PGM5 – Phosphoglucomutase 5, Gallus gallus

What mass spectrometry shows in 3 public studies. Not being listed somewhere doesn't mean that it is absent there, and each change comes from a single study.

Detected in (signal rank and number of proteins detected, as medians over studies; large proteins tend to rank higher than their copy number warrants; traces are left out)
- bursa of Fabricius (Gallus gallus with Reticuloendotheliosis virus)  no. 600 of 5600 (1 study)
- breast muscle  no. 620 of 1300 (1 study)
- liver  no. 2500 of 5300 (1 study)